## Mus musculus Core-binding factor subunit beta (Cbfb) [Q08024]

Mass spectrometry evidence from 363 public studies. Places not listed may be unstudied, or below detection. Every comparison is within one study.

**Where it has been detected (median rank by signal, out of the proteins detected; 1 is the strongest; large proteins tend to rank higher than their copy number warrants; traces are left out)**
- small cell lung cancer cells	#390 of 5700 (1 study)
- induced regulatory T cells	#320 of 3800 (1 study)
- activated CD4+ T cells	#540 of 4600 (2 studies, 500 to 580)
- natural killer cells	#600 of 4600 (2 studies, 290 to 920)
- E0771 cells	#780 of 6000 (1 study)
- hematopoietic progenitor cells	#840 of 6600 (1 study)
- CD8+ T cells	#850 of 6500 (14 studies, middle half 650 to 1300)
- bone marrow inflammatory monocytes	#860 of 6700 (1 study)
- marginal zone B cells	#830 of 4900 (1 study)
- splenic marginal zone B cells	#840 of 4900 (1 study)
- BMA3.1A7 cells	#890 of 5500 (1 study)
- immortalized bone marrow-derived macrophages	#800 of 4400 (5 studies, 500 to 1200)
- pre-B cells	#670 of 3000 (2 studies, 460 to 880)
- liver-recruited macrophages	#870 of 4600 (1 study)
- CD4+ T cells	#1000 of 6100 (9 studies, middle half 820 to 1400)
- thymus	#1200 of 7800 (3 studies, 880 to 1800)
- pancreatic cancer organoids	#980 of 5100 (1 study)
- J774A.1 cells	#1100 of 5900 (1 study)
- γδT17 cells	#1100 of 6100 (1 study)
- MutuDC cells	#1100 of 6400 (1 study)
- bone marrow monocytes	#890 of 4100 (1 study)
- mast cells	#1100 of 6600 (1 study)
- forearm bone	#1200 of 6400 (1 study)
- naive CD4+ T cells	#850 of 3500 (4 studies, 350 to 1200)
- Hoxb8-derived macrophages	#1100 of 5100 (2 studies, 990 to 1200)
- cytotoxic T cells	#1200 of 6600 (5 studies, 1100 to 1600)
- spleen T cells	#890 of 3300 (1 study)
- blood basophils	#950 of 3700 (1 study)
- femur	#1200 of 6200 (1 study)
- T cells	#1100 of 5100 (4 studies, 890 to 1300)
- Th2 cells	#1400 of 7200 (2 studies, 1200 to 1500)
- cultured microglia	#1400 of 7000 (1 study)
- pelvis	#1300 of 6100 (1 study)
- RAW264.7 cells	#1200 of 4900 (5 studies, 800 to 1900)
- spermatocytes	#1400 of 7000 (1 study)
- peritoneal macrophages	#1400 of 6800 (1 study)
- bone marrow neutrophils	#1100 of 4000 (3 studies, 610 to 1500)
- lung adenocarcinoma cells	#1300 of 5500 (1 study)
- naive CD8+ T cells	#1200 of 4700 (2 studies, 880 to 1600)
- BV-2 cells	#1400 of 6200 (3 studies, 1100 to 1800)
- mammary tumor cells	#960 of 2700 (1 study)
- MH22a cells	#1500 of 6300 (1 study)
- bone marrow pro/pre-B cells	#1200 of 4200 (1 study)
- T-cell blasts	#1200 of 4100 (1 study)
- muscle stem cells	#1600 of 6900 (1 study)
- spleen B cells	#1500 of 5900 (2 studies, 1400 to 1600)
- bone marrow-derived macrophages	#1600 of 6100 (9 studies, middle half 1300 to 2300)
- activated splenocytes	#1400 of 5000 (1 study)
- B cells	#1600 of 6000 (3 studies, 1500 to 1900)
- Hoxb8 progenitor cells	#1400 of 4800 (1 study)
- NCU10K cells	#1200 of 3600 (1 study)
- MEF cells	#1500 of 5100 (1 study)
- Ba/F3 cells	#1500 of 4900 (3 studies, 1400 to 2000)
- tail tendon	#1000 of 2300 (1 study)
- lens fiber cells	#1000 of 2300 (1 study)
- hematopoietic stem cells	#1500 of 5100 (2 studies, 1000 to 2000)
- peritoneal exudate cells	#1500 of 4700 (1 study)
- leukemia stem cells	#1700 of 6100 (2 studies, 1400 to 2100)
- peritoneal mast cells	#1500 of 4700 (1 study)
- immortalized macrophages	#1600 of 4900 (1 study)
- blood progenitor cells	#2100 of 8300 (1 study)
- sciatic nerve	#1900 of 6700 (4 studies, 1500 to 2100)
- Hoxb8-FL cells	#1200 of 2600 (1 study)
- NSC-34 cells	#1900 of 6300 (1 study)
- retinal progenitor cells	#1600 of 4700 (1 study)
- C2C12 cells	#1800 of 6100 (2 studies, 1500 to 2100)
- spinal cord stem cell cultures	#1700 of 4900 (1 study)
- calvarial osteoblasts	#1600 of 4800 (1 study)
- neural progenitor cells	#1600 of 4600 (2 studies, 1500 to 1800)
- calvaria	#1600 of 4600 (1 study)
- AML12 cells	#1800 of 5600 (2 studies, 1500 to 2100)
- somites	#2100 of 7500 (1 study)
- activated B cells	#2200 of 7800 (2 studies, 1800 to 2600)
- pancreatic epithelial cells	#1800 of 5400 (1 study)
- lineage-negative bone marrow cells	#1600 of 4000 (1 study)
- activated T cells	#1200 of 2300 (1 study)
- Pfa1 cells	#1600 of 4100 (1 study)
- anterior presomitic mesoderm	#2200 of 7500 (1 study)
- KP-1 cells	#1500 of 3600 (1 study)
- posterior presomitic mesoderm	#2200 of 7400 (1 study)
- cardiac outflow tract	#2000 of 6200 (1 study)
- rectus femoris muscle	#1300 of 2700 (1 study)
- splenic red pulp macrophages	#2100 of 6400 (1 study)
- N9 microglia	#2100 of 6300 (1 study)
- neuroblastoma tumor	#2400 of 8200 (2 studies, 2000 to 2700)
- dorsal root ganglion	#2400 of 8800 (2 studies, 2100 to 2800)
- pancreatic cancer cells	#2200 of 7100 (1 study)
- AML cells	#2000 of 5600 (1 study)
- synovial fluid cells	#1500 of 3100 (1 study)
- embryo head	#2300 of 7400 (1 study)
- embryonic cerebral cortex	#2100 of 6200 (2 studies, 1800 to 2400)
- KPK cells	#1600 of 3700 (1 study)
- NIH-3T3 cells	#2000 of 5300 (6 studies, 200 to 2600)
- quadriceps muscle	#1500 of 3100 (3 studies, 1100 to 1700)
- Hoxb8-derived neutrophils	#1700 of 3900 (1 study)
- spinal cord macrophages	#2500 of 8400 (1 study)
- iKras PDAC cells	#2000 of 5100 (1 study)
- embryonic fibroblasts	#2100 of 5500 (21 studies, middle half 1300 to 2400)
- Neuro-2a cells	#2300 of 6900 (3 studies, 1100 to 5100)
- IMG microglial cells	#2500 of 7700 (2 studies, 2400 to 2600)
- glomerulus	#2200 of 6300 (1 study)
- muscle satellite cells	#1500 of 2700 (1 study)
- lung neutrophils	#1800 of 4000 (2 studies, 1300 to 2200)
- C2C12 myotubes	#1700 of 3700 (4 studies, 460 to 3100)
- spleen	#2200 of 5700 (12 studies, middle half 1500 to 2400)
- gonadal white adipocytes	#2500 of 7600 (1 study)
- ovary	#2400 of 6900 (2 studies, 1800 to 3000)
- lymph node T cells	#2500 of 7000 (1 study)
- granulosa cells	#1700 of 3200 (1 study)
- LM3 cells	#2300 of 5800 (1 study)
- cortical astrocytes	#2500 of 6500 (1 study)
- preMegE bone marrow progenitors	#2000 of 4200 (1 study)
- macrophages	#2300 of 5500 (2 studies, 1300 to 3400)
- intestine	#2800 of 7600 (3 studies, 2700 to 3300)
- fibroblasts	#2500 of 6400 (2 studies)
- primary myoblasts	#2300 of 5000 (2 studies, 2200 to 2300)
- neocortex	#2300 of 5100 (1 study)
- Hepa 1-6 cells	#2500 of 6100 (2 studies, 1900 to 3100)
- subcutaneous white adipose tissue	#2700 of 6900 (2 studies, 2500 to 2900)
- bone marrow-derived dendritic cells	#1800 of 2900 (2 studies)
- skeletal muscle	#2000 of 3800 (7 studies, 1000 to 3100)
- embryonic stem cells	#2400 of 5100 (20 studies, middle half 1900 to 2900)
- GT1-7 cells	#2000 of 3700 (1 study)
- diaphragm	#2600 of 6100 (1 study)
- kidney medullary cells	#2200 of 4200 (1 study)
- cortical GFP-negative cells	#2300 of 4700 (1 study)
- head	#2600 of 5800 (1 study)
- microglia	#2700 of 6300 (7 studies, 1300 to 3600)
- alveolar macrophages	#2100 of 4000 (1 study)
- cortical neurons	#2800 of 6900 (3 studies, 1900 to 3300)
- bone marrow-derived dendritic cells (Mus musculus with Murine coronavirus)	#1700 of 2600 (1 study)
- Th17 cells	#2700 of 6000 (1 study)
- heart	#2800 of 6500 (3 studies, 2200 to 4400)
- tenocytes	#2800 of 6200 (1 study)
- testis	#3200 of 8400 (3 studies, 3100 to 5400)
- cerebral cortex	#2500 of 5200 (2 studies, 1600 to 3500)
- spermatogonia	#2700 of 5900 (2 studies, 1900 to 3600)
- paw skin	#3000 of 6900 (2 studies, 2000 to 3900)
- forepaw	#2100 of 3500 (1 study)
- hepatoma cells	#3300 of 8600 (1 study)
- preCFU-E bone marrow progenitors	#2400 of 4400 (1 study)
- gastrocnemius muscle	#2300 of 4100 (3 studies, 2200 to 3100)
- colon	#3300 of 8200 (4 studies, 1900 to 3700)
- ML-1 cells	#3000 of 7000 (1 study)
- B16-F10 cells	#3100 of 7400 (1 study)
- lung fibroblasts	#3100 of 7100 (1 study)
- neural stem cells	#2300 of 4000 (3 studies, 2300 to 3100)
- lung tumor	#2600 of 5000 (2 studies, 2000 to 3200)
- glomerular endothelial cells	#2400 of 4000 (1 study)
- epididymal white adipose tissue	#3100 of 6700 (2 studies, 2000 to 4100)
- muscle	#2200 of 3500 (2 studies, 2100 to 2400)
- skin fibroblasts	#2800 of 5400 (1 study)
- lung	#2900 of 6000 (12 studies, middle half 2500 to 3600)
- kidney	#3200 of 6800 (5 studies, 1300 to 5100)
- Paneth cells (Mus musculus with Salmonella enterica)	#2600 of 4600 (1 study)
- preosteoclasts	#2900 of 5600 (1 study)
- back skin	#2300 of 3600 (1 study)
- bEnd.3 cells	#2900 of 5300 (2 studies, 2400 to 3400)
- Paneth cells	#2700 of 4600 (1 study)
- spinal cord neural stem cells	#2900 of 5400 (1 study)
- intestinal crypts	#2600 of 4100 (1 study)
- colon (Mus musculus with Citrobacter rodentium)	#2800 of 4700 (1 study)
- cortical cultures	#2700 of 4200 (1 study)
- cancer-associated fibroblasts	#3100 of 5500 (1 study)
- round spermatids	#3000 of 5200 (1 study)
- pericytes	#3000 of 5000 (1 study)
- sublingual gland	#2700 of 3900 (1 study)
- podocytes	#3700 of 7400 (1 study)
- forebrain	#3800 of 7600 (1 study)
- B16 cells	#3300 of 5600 (1 study)
- LLC cells	#3300 of 5500 (1 study)
- gastruloids	#3300 of 5500 (1 study)
- pancreas	#4000 of 7900 (1 study)
- mIMCD-3 cells	#3200 of 5100 (2 studies)
- embryo	#3400 of 5700 (1 study)
- brain	#4100 of 8100 (4 studies, 960 to 5900)
- stomach	#4100 of 8000 (2 studies, 3100 to 5000)
- blood myeloid cells	#3600 of 6000 (1 study)
- liver	#3800 of 6800 (19 studies, middle half 3300 to 4300)
- pancreatic islets	#4300 of 8500 (2 studies, 3500 to 5200)
- colon epithelial cells	#3700 of 6200 (2 studies, 2300 to 5200)
- hippocampus	#3900 of 6800 (1 study)
- hippocampal neurons	#4100 of 7300 (2 studies, 3800 to 4400)
- heart left ventricle	#3400 of 5000 (1 study)
- cortical neurons (Mus musculus with West Nile virus)	#3400 of 4800 (1 study)
- blastocyst	#3500 of 5200 (2 studies, 3100 to 3900)
- cortex	#4000 of 6700 (1 study)
- ileum	#3800 of 6100 (1 study)
- pluripotent stem cells	#4200 of 7000 (1 study)
- liver sinusoidal endothelial cells	#4100 of 6500 (1 study)
- hypothalamus	#4300 of 7100 (3 studies, 3400 to 5000)
- distal colon	#4000 of 6000 (1 study)
- intestinal epithelial cells	#4500 of 7300 (1 study)
- small intestine	#4400 of 6900 (1 study)
- glomeruli	#5300 of 9700 (1 study)
- mammary xenograft tumor (Homo sapiens with Mus musculus)	#4900 of 8100 (1 study)
- visceral adipose tissue	#5300 of 8700 (1 study)
- primary neurons	#5800 of 9200 (1 study)
- kidney glomerulus	#6100 of 8800 (1 study)
- subcutaneous adipose tissue	#6100 of 8700 (1 study)

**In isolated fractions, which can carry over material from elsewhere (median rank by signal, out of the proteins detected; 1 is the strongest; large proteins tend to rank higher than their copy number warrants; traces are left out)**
- C2C12 cells, nucleus	#960 of 5800 (1 study)
- bone marrow neutrophils, neutrophil extracellular traps	#880 of 4600 (1 study)
- mesothelial cells, cytosol	#860 of 4200 (1 study)
- bone marrow, cytoplasm	#1200 of 7300 (1 study)
- hepatic stellate cells, cytosol	#910 of 3100 (1 study)
- C2C12 cells, cytoplasm	#1400 of 6900 (1 study)
- stem cells, chromatin	#1200 of 4300 (1 study)
- bone marrow, membranes	#2200 of 8500 (1 study)
- embryonic stem cells, chromatin	#2300 of 7900 (1 study)

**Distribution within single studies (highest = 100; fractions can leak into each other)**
- thymus 100, spleen 60, lung 20
- microglia 100, cultured microglia 73, BV-2 cells 48
- sciatic nerve 100, dorsal root ganglion 72, dorsal spinal cord 27, paw skin 27
- fractions of neural stem cells: cytosol 100, whole 57, nucleus 15

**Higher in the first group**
- mouse C3H10T1/2 cells; Acly shRNA knockdown vs control: 1.7× (n=3)
- corpus callosum of mice; lysolecithin lesion at 7 dpi vs no injection: 1.7× (n=4)
- female 1.8 XX mouse embryonic stem cells; Klhl13 and Dusp9 heterozygous deletion vs XX wild type: 2.2× (n=6)
- mouse embryonic stem cell-derived gastruloids; 48 h vs 0 h: 1.7× (n=3)
- mouse embryonic stem cell-derived gastruloids; 120 h vs 0 h: 1.6× (n=3)
- isolated glomeruli from kidneys of mice; nephrin immunization vs PBS control: 1.9× (n=6)
- mouse Hepa1-6 hepatoma cells; 6-AN/Cys@ZIF-8 (24 h) vs untreated: 1.6× (n=4)
- kidney of mice with hepatocyte-specific Uox deletion and control mice; liver-specific Uox knockout vs control: 1.6× (n=6)
- cytoplasmic fraction of livers from 3-month-old C57BL/6 mice; hepatocyte-specific Atg7 knockout vs control: 3.6×
- pancreas of mice; cerulein-induced acute pancreatitis vs sham: 1.6× (n=6)
- paw skin (dermis and epidermis) of C57BL/6J mice; 14-week-old vs 4-week-old females: 1.6× (n=4)
- right ventricle of mice; Pkp2 conditional knockout vs control: 1.7× (n=5)
- spleen of C57BL/6J mice; 4 weeks vs 1 week of age: 2.1× (n=10)

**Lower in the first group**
- CD19+ B cells sorted from lymph nodes of adult C57BL/6 mice; LPS and IL-4 (24 h) vs naive: 1.6× (n=3)
- splenic CD23+ B cells from mice, purified and stimulated in vitro; TLR9 ligand added vs none, in wild-type B cells stimulated with anti-IgM and anti-CD40: 1.3× (n=4)
- splenic CD23+ B cells from mice, purified and stimulated in vitro; TLR9 ligand added vs none, in Rock1 knockout B cells stimulated with anti-IgM and anti-CD40: 1.4× (n=4)
- brain of C57BL/6J mice; 4 weeks vs 1 week of age: 1.7× (n=9)
- CD8+ T cells from wild-type mice; CD3/CD28 stimulation for 48 h vs not stimulated, Foxk1 knockout: 2× (n=4)
- mouse embryonic fibroblasts and early iPSC colonies during reprogramming with Yamanaka factors; CYLD-deficient vs wild-type, day 4 of reprogramming: 1.6× (n=3)
- mouse E14Tg2a embryonic stem cells; 2iL to serum/LIF for 7 days vs 2iL: 1.5× (n=3)
- mouse E14Tg2a embryonic stem cells; CHIR99021 only (PD0325901 withdrawn) for 1 day vs 2iL: 1.6× (n=3)
- mouse E14Tg2a embryonic stem cells; CHIR99021 only (PD0325901 withdrawn) for 3 days vs 2iL: 1.7× (n=3)
- heart tissue of mice; heterozygous Chchd10 mutant knock-in vs wild type: 1.4× (n=4)
- immortalized bone-marrow-derived macrophages from mice; transfected Kdo2-lipid A (1 ng/mL, 24 h) vs untreated: 1.6× (n=3)
- kidney of C57BL/6J mice; 4 weeks vs 1 week of age: 2.5× (n=10)
- sorted male germ cells from mouse testis; zygotene vs leptotene spermatocytes: 5.2× (n=3)
- subcutaneous white adipose tissue of male C57BL/6J mice; cold (5 °C) vs thermoneutral (30 °C), 3 weeks: 1.5× (n=5)

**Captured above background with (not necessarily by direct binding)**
- BCR-ABL1 transformed mouse pre-B leukemia cells expressing Ikzf1 and Ikzf3 (non-targeting control CRISPR), anti-beta-catenin pull-downs vs BCR-ABL1 transformed mouse pre-B leukemia cells expressing Ikzf1 and Ikzf3 (non-targeting control CRISPR), anti-IgG control pull-downs; anti-beta-catenin pull-down vs IgG control pull-down, in wild-type cells: quantified only in WT beta-catenin IP (n=3)
- BCR-ABL1 transformed mouse pre-B leukemia cells with Ikzf1 and Ikzf3 dual CRISPR knockout, anti-beta-catenin pull-downs vs BCR-ABL1 transformed mouse pre-B leukemia cells with Ikzf1 and Ikzf3 dual CRISPR knockout, anti-IgG control pull-downs; anti-beta-catenin pull-down vs IgG control pull-down, in Ikzf1/Ikzf3 knockout cells: quantified only in KO beta-catenin IP (n=3)
- immunoprecipitates from BCR-ABL1-transformed mouse pre-B leukemia cells with inducible beta-catenin stabilization; anti-beta-catenin pull-down vs control IgG: quantified only in beta-catenin IP (n=3)
- streptavidin pull-downs from mouse embryonic stem cells stably expressing BirA* fusion proteins; BirA*-LSD1 pull-down vs BirA*-NLS, before retinoic acid: 11× (n=4)

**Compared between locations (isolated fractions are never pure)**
- extracellular vesicles from mouse 4T1 breast cancer cells; MoVes vs small EVs: 1.5× lower (n=3)
- extracellular vesicles from mouse 4T1 breast cancer cells; MoVes vs large EVs: 2.1× lower (n=3)
- Mus musculus; GFP-positive interneurons vs GFP-negative cells, both sham: 1.5× lower (n=6)
- Mus musculus; dorsal spinal cord vs dorsal root ganglia: 2.6× lower (n=6)
- Mus musculus; cranial vs spinal motor neurons, both untreated at 0 h: 1.7× higher (n=2)
- mouse neural stem cells; nucleus vs whole cell input: 3.3× lower (n=4)
- mouse neural stem cells; nucleus vs cytosol: 5.2× lower (n=4)
- Mus musculus; pDC vs cDC1: 1.7× higher (n=4)
- Mus musculus; podocytes vs endothelial cells: quantified only in endothelial (n=5)
- Mus musculus T-cell blasts; exosomes vs parental cell lysate: 3.4× lower (n=3)
- Mus musculus T-cell blasts; TIS vs parental cell lysate: 1.8× lower (n=3)
- Mus musculus T-cell blasts; exosomes vs parental cell lysate: 5.2× lower (n=3)

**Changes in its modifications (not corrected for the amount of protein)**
- Y85 phosphorylation (Q08024): mouse NMuMG mammary epithelial cells stably expressing the indicated construct; Fgfr2 lacking exon 18 overexpression vs GFP: quantified only in Fgfr2-dE18 (n=4)
- Y85 phosphotyrosine (Q08024): mouse NMuMG mammary epithelial cells stably expressing the indicated construct; Fgfr2 lacking exon 18 vs full-length Fgfr2: 5.4× higher (n=3)
- Y85 phosphorylation (Q08024): mouse NMuMG mammary epithelial cells stably expressing the indicated construct; Fgfr2 lacking exon 18 fused to Bicc1 vs full-length Fgfr2 fused to Bicc1: 2.9× higher (n=3)
- Y96 phosphotyrosine (Q08024): mouse NMuMG mammary epithelial cells stably expressing the indicated construct; Fgfr2 lacking exon 18 vs full-length Fgfr2: 2.9× higher (n=3)